Uncharacterized protein YeaA (yeaA) in Bacillus subtilis

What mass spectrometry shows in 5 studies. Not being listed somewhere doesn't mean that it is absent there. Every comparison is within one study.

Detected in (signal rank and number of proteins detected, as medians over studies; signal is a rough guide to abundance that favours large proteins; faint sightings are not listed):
• cultured cells [rank 1200 of 1900 (2 studies, 960 to 1400)]
• pellicle biofilm [rank 1400 of 2500 (1 study)]

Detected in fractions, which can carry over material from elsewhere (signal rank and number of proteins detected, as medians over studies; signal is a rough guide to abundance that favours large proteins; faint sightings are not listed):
• cultured cells, soluble fraction [rank 500 of 1700 (1 study)]

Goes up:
• 75 g/L surfactin (10 min) vs untreated [Bacillus subtilis strain 168 (KM0) cells grown in mineral salt medium]: 2.6-fold (n=3)
• 3% ethanol (60 min) vs untreated [Bacillus subtilis PY79 wild-type cells]: 4.1-fold (n=3)
• 3% ethanol (60 min) vs untreated, in stressosome deletion strain [Bacillus subtilis PY79 cells with clean deletion of rsbRA-rsbS and all other stressosome components]: 4.4-fold (n=3)
• 3% ethanol (60 min) vs untreated, in rsbRA/rsbS stop-codon strain [Bacillus subtilis PY79 cells with stop codons in rsbRA and rsbS and deletion of other stressosome components]: 2.9-fold (n=3)